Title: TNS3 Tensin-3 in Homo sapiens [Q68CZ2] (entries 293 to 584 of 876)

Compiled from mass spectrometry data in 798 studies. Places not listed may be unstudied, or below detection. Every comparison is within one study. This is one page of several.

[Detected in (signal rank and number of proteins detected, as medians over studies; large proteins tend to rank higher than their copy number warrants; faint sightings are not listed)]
- Huh1 cells  #2400 of 5900 (2 studies, 2100 to 2800)
- HPNE cells  #2200 of 4900 (1 study)
- brain  #2300 of 5100 (3 studies, 1900 to 3000)
- 451Lu cells  #2000 of 4000 (1 study)
- BT12 cells  #1500 of 2400 (1 study)
- intestine  #1600 of 2600 (1 study)
- melanoma  #2800 of 7300 (3 studies, 2600 to 3200)
- bone marrow mesenchymal stem cells  #2700 of 7100 (1 study)
- HEL92.1.7 cells  #2500 of 5800 (1 study)
- SW480 cells  #2800 of 7400 (6 studies, 400 to 4500)
- DLD-1 cells  #2100 of 4200 (8 studies, middle half 1700 to 2400)
- ovarian carcinoma  #2200 of 4400 (1 study)
- brainstem  #2100 of 4000 (1 study)
- PSN1 cells  #3100 of 8900 (1 study)
- SQ20B cells  #1900 of 3200 (1 study)
- occipital cortex  #2100 of 3800 (1 study)
- HSMM-C3 cells  #2200 of 4100 (1 study)
- midbrain organoids  #2700 of 6300 (1 study)
- prostate tumor orthograft (Homo sapiens with Mus musculus)  #1900 of 3100 (1 study)
- HT-29 cells  #3100 of 8300 (4 studies, 1800 to 4800)
- ERα-CALUX cells  #2300 of 4700 (1 study)
- hepatocytes  #2300 of 4600 (4 studies, 1400 to 2800)
- ML-2 cells  #2600 of 5800 (1 study)
- glioblastoma tumor  #1900 of 3100 (1 study)
- coronary artery smooth muscle cells  #2000 of 3600 (2 studies, 2000 to 2100)
- skin tumor  #2800 of 6500 (1 study)
- AC16 cells (Homo sapiens with Severe acute respiratory syndrome coronavirus 2)  #2300 of 4400 (1 study)
- PEO1 cells  #2700 of 6300 (1 study)
- dermal lymphatic endothelial cells  #2300 of 4600 (1 study)
- osteosarcoma cells  #2900 of 7100 (1 study)
- HT-1080 cells  #2700 of 6200 (4 studies, 1700 to 3000)
- NT2-D1 cells  #2400 of 4800 (1 study)
- embryoid bodies  #2900 of 7200 (1 study)
- colorectal cancer organoids  #2800 of 6300 (2 studies, 1600 to 3900)
- gastric cancer cell lines  #3000 of 7500 (1 study)
- pancreatic islets  #2700 of 5800 (2 studies, 2400 to 2900)
- SNU-C5 cells (Homo sapiens with Escherichia coli)  #3300 of 9100 (1 study)
- Huh7 cells  #3100 of 7600 (7 studies, 830 to 4200)
- breast tumor  #2500 of 4900 (3 studies, 2100 to 2700)
- liver  #2500 of 4800 (16 studies, middle half 1900 to 2700)
- hepatic progenitor cells  #2100 of 3400 (1 study)
- intestinal organoid monolayers (Homo sapiens with microbial community)  #2800 of 6300 (1 study)
- D283 Med cells  #3500 of 9600 (1 study)
- bone marrow mesenchymal progenitor cells  #2100 of 3500 (1 study)
- K029A cells  #2900 of 6600 (1 study)
- KURAMOCHI cells  #2500 of 5100 (1 study)
- temporal cortex  #2500 of 4800 (2 studies, 2000 to 2900)
- SNU-C5 cells  #3200 of 8000 (1 study)
- anterior lens capsule  #2700 of 5500 (1 study)
- MM6 cells  #2800 of 5900 (1 study)
- mobilized peripheral blood CD34+ cells  #3300 of 8300 (1 study)
- monocyte-derived mature dendritic cells (Homo sapiens with Human alphaherpesvirus 2)  #2300 of 3900 (1 study)
- LM3 cells  #2600 of 5300 (1 study)
- AML cells  #2800 of 5800 (4 studies, 510 to 4200)
- AC16 cells  #2900 of 6500 (2 studies, 2500 to 3400)
- aortic endothelial cells  #3400 of 8600 (1 study)
- C3A cells  #2200 of 3400 (1 study)
- hippocampus  #2400 of 4200 (3 studies, 2100 to 2700)
- H1975 cells  #2000 of 3000 (1 study)
- RPTEC/TERT1 cells  #2300 of 4000 (1 study)
- soleus muscle  #2800 of 5800 (1 study)
- cardiac organoids  #3000 of 6600 (1 study)
- heart left ventricle  #3100 of 6800 (2 studies, 2700 to 3400)
- mature monocyte-derived dendritic cells  #2300 of 3800 (1 study)
- femoral artery  #2300 of 3600 (1 study)
- SaOS-2 cells  #3100 of 7000 (1 study)
- DU145 cells  #3000 of 6200 (2 studies, 2800 to 3200)
- mammary epithelial and breast cancer cell lines  #2500 of 4300 (1 study)
- thyroid gland  #2400 of 4000 (1 study)
- HCT-15 cells  #2800 of 5400 (1 study)
- SK-MEL-239 cells  #2600 of 4700 (1 study)
- temporal lobe  #2300 of 3800 (1 study)
- T-ALL cells  #3300 of 7500 (1 study)
- brain endothelial cells  #3500 of 8500 (1 study)
- lung endothelial cells  #3500 of 8500 (1 study)
- NCI-H2030 cells  #2900 of 5600 (2 studies, 1700 to 4100)
- primary hepatocytes  #2800 of 5400 (2 studies, 2500 to 3200)
- iPSC-derived cardiomyocytes  #3600 of 8800 (2 studies, 2500 to 4700)
- skin fibroblasts  #2500 of 4100 (7 studies, 860 to 3000)
- prefrontal cortex  #3600 of 8500 (1 study)
- MCF10A cells  #3300 of 7300 (4 studies, 2000 to 4200)
- LS1034 cells  #3400 of 7900 (1 study)
- liver sinusoidal endothelial cells  #3200 of 6800 (1 study)
- Mono-Mac-6 cells  #3000 of 6000 (1 study)
- SW1463 cells  #3600 of 8600 (1 study)
- pancreas  #3100 of 6200 (3 studies, 2500 to 3600)
- OVSAHO cells  #2800 of 5000 (1 study)
- breast  #3200 of 6600 (2 studies, 2400 to 4000)
- neural stem cells  #3600 of 8400 (2 studies, 2700 to 4600)
- peripheral blood leukocytes  #2500 of 4100 (1 study)
- MelJuSo cells  #3300 of 6700 (1 study)
- JeKo-1 cells  #3000 of 5500 (1 study)
- A1847 cells  #2700 of 4400 (1 study)
- ileum  #2400 of 3500 (1 study)
- SK-BR-3 cells  #3100 of 5700 (2 studies, 2600 to 3500)
- OCI-AML3 cells  #2700 of 4300 (3 studies, 1600 to 2800)
- kidney endothelial cells  #3800 of 8500 (1 study)
- BeWo b30 cells  #2600 of 4000 (1 study)
- induced hepatocytes  #3100 of 5900 (1 study)
- BLM cells  #3600 of 7700 (1 study)
- H441 cells  #3600 of 7700 (2 studies, 3600 to 3700)
- BT-474 cells  #3100 of 5800 (4 studies, 1800 to 4100)
- paraganglioma  #2400 of 3500 (1 study)
- colon organoids  #2900 of 4800 (2 studies, 1200 to 4500)
- trophectoderm-like cells  #3800 of 8600 (1 study)
- left ventricle  #3300 of 6200 (3 studies, 2400 to 3800)
- neural progenitor cells  #3600 of 7500 (2 studies, 3500 to 3700)
- differentiated neural progenitor cells  #3200 of 5900 (1 study)
- iPSC-derived endothelial cells  #3400 of 6700 (1 study)
- liver endothelial cells  #3800 of 8400 (1 study)
- craniopharyngioma  #2500 of 3600 (1 study)
- astrocytes  #3100 of 5600 (1 study)
- white matter  #3500 of 6900 (1 study)
- IMR-90 cells  #3600 of 7500 (1 study)
- cardiac endothelial cells  #3900 of 8400 (1 study)
- RCC4 cells  #3400 of 6300 (1 study)
- right atrial appendage  #2700 of 3900 (1 study)
- aortic valve  #2600 of 3800 (1 study)
- SH-SY5Y cells  #4000 of 8600 (8 studies, middle half 1700 to 6100)
- tumor pericytes  #3200 of 5600 (1 study)
- IGROV1 cells  #3100 of 5200 (1 study)
- 22Rv1 cells  #3100 of 5100 (1 study)
- leukemic stem/progenitor cells  #3800 of 7800 (1 study)
- HCT116 cells  #4000 of 8700 (5 studies, 3000 to 5700)
- cerebral cortex  #3400 of 6200 (2 studies, 3100 to 3800)
- OE33 cells  #3200 of 5500 (1 study)
- astrocytes (Homo sapiens with Severe acute respiratory syndrome coronavirus 2)  #3300 of 5600 (1 study)
- HMC3 cells  #4000 of 8200 (1 study)
- ES-2 cells  #3100 of 4800 (1 study)
- SK-MEL-147 cells  #4000 of 8000 (1 study)
- astrocytes (Homo sapiens with Human immunodeficiency virus 1 with Severe acute respiratory syndrome coronavirus 2)  #3400 of 5600 (1 study)
- skull bone marrow  #3000 of 4300 (1 study)
- SIG-M5 cells  #3500 of 5800 (1 study)
- colorectal adenoma  #3300 of 5200 (2 studies, 3200 to 3400)
- embryonic stem cells  #4100 of 8100 (4 studies, 3100 to 4600)
- umbilical vein endothelial cells  #3100 of 4700 (2 studies, 1700 to 4500)
- HUVEC  #4000 of 7500 (4 studies, 3000 to 4400)
- NIH:OVCAR-3 cells  #3200 of 4900 (1 study)
- KBM-7 cells  #4000 of 7500 (1 study)
- COR-L24 cells  #4300 of 8500 (1 study)
- CaOV3 cells  #3300 of 5000 (1 study)
- 1321N1 cells  #4800 of 11000 (1 study)
- colon mucosa  #3200 of 4600 (2 studies, 2900 to 3400)
- ME-1 cells  #3500 of 5800 (1 study)
- MCF7 cells  #4100 of 7600 (7 studies, 1800 to 5300)
- MV4-11 cells  #3900 of 7000 (4 studies, 3100 to 4700)
- EGI-1 cells  #3600 of 5800 (1 study)
- induced pluripotent stem cells  #4000 of 7200 (5 studies, 3100 to 4900)
- MCF7 and T47D cells  #4100 of 7400 (1 study)
- peripheral blood leukemia cells  #3500 of 5500 (1 study)
- TT cells  #4300 of 8100 (1 study)
- 293T cells  #4100 of 7600 (1 study)
- 293T cells (Homo sapiens with Severe acute respiratory syndrome coronavirus 2)  #4100 of 7600 (1 study)
- HEK293 cells  #4300 of 8200 (8 studies, middle half 2800 to 5600)
- OV231 cells  #4100 of 7200 (1 study)
- vertebra bone marrow  #3500 of 5400 (1 study)
- SK-MEL-2 cells  #3900 of 6600 (1 study)
- GP2d cells  #3900 of 6700 (1 study)
- CA1 region of hippocampus  #3500 of 5300 (1 study)
- A431 cells  #4400 of 8000 (2 studies, 4200 to 4600)
- interventricular septum  #3700 of 5400 (1 study)
- LGG275 astrocytoma cells  #3700 of 5300 (1 study)
- KM12 cells  #4200 of 6700 (1 study)
- enteroids  #4100 of 6300 (1 study)
- colon goblet cells  #4300 of 6800 (1 study)
- HEK293T cells  #4700 of 8300 (6 studies, 2500 to 7000)
- vertebra  #4000 of 5700 (1 study)
- jejunal mucosa  #4200 of 6400 (1 study)
- cerebral organoids  #4500 of 7200 (4 studies, 2700 to 4700)
- peripheral blood mononuclear cells  #4100 of 5900 (1 study)
- patient-derived tumoroids  #4400 of 6600 (1 study)
- medulloblastoma tumor  #4900 of 8300 (1 study)
- iPSC-derived cardiac cells  #4500 of 6800 (1 study)
- QBI-293 cells  #4600 of 7000 (1 study)
- medulloblastoma  #4800 of 7700 (2 studies, 4800 to 4900)
- VCaP cells  #4800 of 7100 (1 study)
- transplanted colon organoids  #4600 of 6700 (1 study)
- blood outgrowth endothelial cells  #5200 of 8300 (1 study)
- lymphoma cell lines  #6000 of 9100 (1 study)

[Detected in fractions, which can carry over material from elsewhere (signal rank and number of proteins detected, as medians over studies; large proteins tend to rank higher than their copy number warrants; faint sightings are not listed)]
- PANC-1 cells, extracellular vesicles  #140 of 2500 (1 study)
- fibroblasts, cytosol  #540 of 6100 (1 study)
- A549 cells, early endosomes (Homo sapiens with Influenza A virus)  #620 of 7400 (1 study)
- fibroblasts, cytosol (Homo sapiens with Murine respirovirus)  #620 of 5900 (1 study)
- placenta, extracellular matrix  #300 of 1100 (1 study)
- A549 cells, late endosomes (Homo sapiens with Influenza A virus)  #940 of 7200 (1 study)
- trophectoderm stem cells, extracellular vesicles  #520 of 2300 (1 study)
- RPE1 cells, DNA-protein cross-links  #550 of 2200 (1 study)
- virions (Human betaherpesvirus 5 with Homo sapiens)  #630 of 2800 (1 study)
- pancreatic cancer cell lines, cell surface  #730 of 3600 (1 study)
- plasma cells, cell surface  #780 of 3500 (1 study)
- fibroblasts, organelles (Homo sapiens with Murine respirovirus)  #1100 of 6700 (1 study)
- glioblastoma cells, mitochondria-associated membranes  #1200 of 7500 (1 study)
- cerebral cortex, microvessels  #1100 of 6100 (1 study)
- angular gyrus, sarkosyl-insoluble fraction  #1300 of 7500 (1 study)
- fibroblasts, organelles  #1200 of 6700 (1 study)
- fibroblasts, nucleus (Homo sapiens with Murine respirovirus)  #1200 of 6600 (1 study)
- fibroblasts, nucleus  #1300 of 6600 (1 study)
- Huh7 cells, cytoplasm  #1200 of 5700 (1 study)
- naive pluripotent stem cells, chromatin  #1200 of 5600 (1 study)
- L363 cells, cell surface  #870 of 3000 (1 study)
- iPSC-derived astrocytes, extracellular vesicles  #1000 of 3600 (1 study)
- engineered vascular tissue, ECM-enriched extract (guanidine)  #1700 of 7800 (1 study)
- foreskin fibroblasts, cytoplasm  #1600 of 5900 (1 study)
- engineered vascular tissue, soluble extract  #2300 of 8100 (1 study)

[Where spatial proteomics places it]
- cytosol (UniProt gives cell junction and focal adhesion)  U2OS cells, NCI-H1568 cells, NCI-H727 cells, HEK293 cells, SGBS adipocytes, A549 cells
- cytoplasm (UniProt gives cell junction and focal adhesion)  MRC-5 cells, fibroblasts
- dense cytosol (UniProt gives cell junction and focal adhesion)  MRC-5 cells, fibroblasts

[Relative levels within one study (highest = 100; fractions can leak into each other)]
- central nervous system cancer cell lines 100, pleura cancer cell lines 99, kidney cancer cell lines 80, biliary tract cancer cell lines 74, down to bone cancer cell lines 15
- BT-549 cells 100, HCC1954 cells 85, HCC70 cells 63, HCC1937 cells 62, down to HCC1187 cells 30
- BT-20 cells 100, HCC1143 cells 94, CAL-51 cells 90, T47D cells 81, down to MCF7 cells 35
- SUM185PE cells 100, BT-549 cells 92, MDA-MB-231 cells 72, MDA-MB-468 cells 63, down to HCC1599 cells 37
- foreskin fibroblasts 100, embryoid bodies 28, induced pluripotent stem cells 19
- HT-29 cells 100, induced pluripotent stem cells 38, RKO cells 10
- foreskin fibroblasts 100, embryoid bodies 52, embryonic stem cells 32
- foreskin fibroblasts 100, embryoid bodies 79, embryonic stem cells 40
- BT-20 cells 100, T47D cells 4, HCC1937 cells 3, MCF7 cells 3, down to MDA-MB-415 cells 3
- OCI-AML5 cells 100, EOL-1 cells 96, THP-1 cells 96, U-937 cells 95, down to UT-7 cells 6
- RPMI-7951 cells 100, SK-MEL-3 cells 72, A375 cells 56, G-361 cells 50, down to SK-MEL-1 cells 32
- COG-LL-355h cells 100, RPMI-8402 cells 87, RCH-ACV cells 87, 380 cells 83, down to MOLT-14 cells 12
- SU.86.86 cells 100, KYSE-270 cells 37, COR-L24 cells 15, TT cells 11
- fractions of trophectoderm stem cells: extracellular vesicles 100, whole 52, nanovesicles 34
- CAL-33 cells 100, SK-N-AS cells 11, HEK293T cells 8, Jurkat cells 5
- RPE1 cells 100, U2OS cells 41, HCT116 cells 8, HEK293T cells 5
- SNU-387 cells 100, PH5CH hepatocytes 79, Hep3B cells 68, HuH-6 cells 47, down to PLC/PRF/5 cells 17
- NCI-H1975 cells 100, NCI-H2030 cells 74, LPS141 cells 71, SK-MEL-2 cells 69, down to MCF7 cells 18
- PANC-1 cells 100, MIA PaCa-2 cells 80, SW1990 cells 63, AsPC-1 cells 56, down to Panc 10.05 cells 6
- A549 cells 100, GAMG cells 53, HepG2 cells 47, U2OS cells 23, down to Jurkat cells 1
- SNU-387 cells 100, PH5CH cells 79, PH5CH-LTm cells 74, Hep3B cells 69, down to PLC/PRF/5 cells 17
- GIN8 cells membranes 100, GIN31 cells membranes 97, astrocytes membranes 51, GIN28 cells membranes 42
- PANC-1 cells 100, PANC-1 and stellate cell co-culture 56, pancreatic stellate cells 22
- fractions of neural stem cells: cytosol 100, whole 80, nucleus 36
- NOMO-1 cells 100, MOLM-16 cells 23, K562 cells 22
- fractions of MDA-MB-231 cells: motile vesicles 100, small extracellular vesicles 89, blebbisomes 87, large extracellular vesicles 30

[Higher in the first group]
- long-term zinc treatment vs untreated, in human 22Rv1 prostate cancer cells: 2.1x (n=3)
- gefitinib (48 h) vs untreated, both with control siRNA, in human A431 epidermoid carcinoma cells: 1.5x (n=3)
- BT-549 triple-negative breast cancer cells vs non-tumorigenic MCF-10A cells, in human BT-549 breast cancer cells vs human MCF-10A breast epithelial cells: 9.3x (n=9)
- primary colorectal carcinoma vs normal adjacent mucosa, in colon tissue of patients with metastatic colorectal cancer: 2.7x (n=4)
- colorectal cancer tumor vs adjacent normal tissue, in colon tissue from colorectal cancer patients: 1.8x (n=45)
- colorectal cancer vs adenoma, in colorectal carcinoma tissue vs colorectal adenoma tissue: 1.7x (n=30)
- STM METTL3 inhibitor vs DMSO, in cultured human cells: 1.4x (n=4)
- conversion into adipocyte-like cells vs non-converted fibroblasts, in normal human dermal fibroblasts cultured in vitro: 2x (n=6)
- embryoid bodies vs iPSCs, in embryoid bodies differentiated from human hi12 iPSCs vs human hi12 induced pluripotent stem cells: 1.3x (n=3)
- embryoid body differentiation vs undifferentiated stem cells, in embryoid bodies differentiated from human H9 embryonic stem cells vs human H9 embryonic stem cells: 1.6x (n=3)
- embryoid body differentiation vs undifferentiated stem cells, in embryoid bodies differentiated from human HS980 embryonic stem cells vs human HS980 embryonic stem cells: 1.9x (n=3)
- gefitinib-resistant HCC827/GR vs parental HCC827, in human HCC827 lung adenocarcinoma cells: 2.2x (n=3)
- TGFB1 (10 ng/mL, 48 h) vs untreated, in human HCCLM3 hepatocellular carcinoma cells: 2.1x (n=3)
- induced hepatocytes vs iPSCs, both control, in induced hepatocytes differentiated from human iPSCs in culture vs human induced pluripotent stem cells: 1.6x (n=5)
- day 60 vs day 5 of maturation, cTnC D65A mutant, in human iPSC-derived cardiomyocytes: 4.8x (n=3)
- iPSC-derived endothelial cells (day 21) vs undifferentiated iPSCs, in human iPSC-derived endothelial cells vs human induced pluripotent stem cells: 4.7x (n=3)
- day 17 of differentiation vs day 0, in human induced pluripotent stem cells differentiated into keratinocytes in culture: 1.5x (n=5)
- IFNγ plus LPS (48 h) vs untreated, in macrophages differentiated from human induced pluripotent stem cells: 1.5x (n=3)
- IFNγ plus LPS vs IL-4 (48 h), in macrophages differentiated from human induced pluripotent stem cells: 1.7x (n=3)
- 1000 nM PTN vs untreated, in human iPSC-derived microglia-like cells: 1.6x (n=4)
- day 21 of differentiation vs day 0 iPSCs, in human Ff-I01 iPSCs differentiated into hepatocyte-like cells in 2D culture: 2.1x (n=3)
- lymphocyte-rich hepatocellular carcinoma vs adjacent normal tissue, in formalin-fixed paraffin-embedded liver tissue from patients with hepatocellular carcinoma: 2.5x (n=13)
- severe alcohol-related hepatitis vs healthy liver, in RIPA-soluble protein fraction of human liver tissue: 1.8x (n=11)
- alcohol-related cirrhosis vs healthy liver, in RIPA-soluble protein fraction of human liver tissue: 2.2x (n=11)
- M1 macrophages vs monocytes, in monocyte-derived myeloid cells from healthy human blood donors vs monocytes from healthy human blood donors: 41x (n=3)
- M2 macrophages vs monocytes, in monocyte-derived myeloid cells from healthy human blood donors vs monocytes from healthy human blood donors: 35x (n=3)
- long-term estrogen-deprived (LTED) vs parental, both serum-starved and unstimulated, in human MCF7 breast cancer cells: 4.1x (n=3)
- tamoxifen-resistant (TAMR) vs parental, both serum-starved and unstimulated, in human MCF7 breast cancer cells: 14x (n=3)
- long-term estrogen-deprived (LTED) cells in their own estrogen-free medium vs parental cells in normal medium, in human MCF7 breast cancer cells: 4.5x (n=3)
- tamoxifen-resistant (TAMR) cells with 4-hydroxytamoxifen vs parental cells in normal medium, in human MCF7 breast cancer cells: 11x (n=3)
- long-term estrogen deprivation vs parental regular medium, in human MCF7 breast cancer cells: 3.9x (n=3)
- palbociclib (7 days) vs DMSO, in serum-containing medium, in human MDA-MB-231 breast cancer cells: 1.7x (n=2)
- palbociclib (7 days) vs DMSO, serum-free medium for the last 24 h, in human MDA-MB-231 breast cancer cells: 1.5x (n=3)
- MDA-MB-231 triple-negative breast cancer cells vs non-tumorigenic MCF-10A cells, in human MDA-MB-231 breast cancer cells vs human MCF-10A breast epithelial cells: 10x (n=9)
- YKL-06-102 (24 h) vs DMSO, in human MM.1S multiple myeloma cells: 1.3x (n=2)
- PMA (96 h) vs untreated, in human MO3.13 oligodendroglial cell line: 1.9x (n=3)
- PMA vs untreated, in human MO3.13 oligodendroglial cell line: 3.4x (n=3)
- CAF-induced MDSC vs immature dendritic cells, in monocyte-derived myeloid cells from healthy human blood donors: 5.3x (n=3)
- MEK inhibitor (72 h) vs DMSO, in human high-grade serous ovarian cancer cells: 1.6x (n=3)
- long-term zinc treatment vs untreated, in human PC-3 prostate cancer cells: 4.4x (n=3)
- PC3 prostate cancer cells vs benign RWPE-1 cells, both in MEM, in human PC3 prostate cancer cells vs human RWPE-1 benign prostate epithelial cells: 2.9x (n=3)
- doxycycline-induced EWSR1-FLI1 knockdown vs untreated, in human POE Ewing sarcoma cells with doxycycline-inducible EWSR1-FLI1 shRNA: 1.6x (n=3)
- day 18 vs day 0 of neuronal induction, 3D culture, in human ReNcell neural stem cells differentiated into neurons: 1.7x (n=2)
- 48 h after enzymatic dissociation vs undissociated monolayer, in human induced pluripotent stem cell-derived retinal pigment epithelium monolayers: 1.5x (n=3)
- CTCF degradation by IAA (48 h) vs untreated, in human SEM B-cell acute lymphoblastic leukemia cells carrying an auxin-inducible degron on CTCF: 1.4x (n=3)
- differentiated vs undifferentiated, wild type, in human SH-SY5Y neuroblastoma cells: 7.9x (n=3)
- differentiation for 10 days vs undifferentiated, wild type, in human SH-SY5Y neuroblastoma cells: 3x (n=3)
- 3D culture vs 2D culture, in human SK-HEP-1 hepatocellular carcinoma cells: 1.7x (n=4)
- SW620 vs SW480 cells, in human SW620 colorectal adenocarcinoma cells vs human SW480 colorectal adenocarcinoma cells: 3.1x (n=3)
- semantic dementia vs non-demented controls, in laser-microdissected grey matter of temporal cortex from human post-mortem brain: 1.9x (n=22)
- Sertoli cell only syndrome vs obstructive azoospermia with normal spermatogenesis, in formalin-fixed paraffin-embedded testis biopsies from men with azoospermia: 3.9x (n=9)
- PMA (24 h) vs untreated, in human wild-type THP-1 cells: 2.7x (n=4)
- PMA (24 h) vs untreated, in CAPN2 knockout cells, in human CAPN2-knockout THP-1 cells: 2.6x (n=4)
- M1-like polarization (IFN-gamma + LPS) vs M0 macrophages, in PMA-differentiated human THP-1 macrophages: 1.5x (n=3)
- 2% DMSO vs N2B27 medium without DMSO, in human naive pluripotent stem cells differentiated in 2D culture toward trophectoderm: 1.9x
- prostratin vs untreated, in human U1 promonocytic cells latently infected with HIV-1: 1.4x (n=3)
- H2O2 (5 min) vs untreated, in chromatin fraction of human U2OS cells: 1.9x (n=4)
- laminar shear stress vs static, in human umbilical vein endothelial cells (HUVEC) cultured under flow or static conditions: 1.8x (n=4)

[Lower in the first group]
- 22Rv1 prostate cancer cells vs benign RWPE-1 cells, both in MEM, in human 22Rv1 prostate cancer cells vs human RWPE-1 benign prostate epithelial cells: 3.4x (n=3)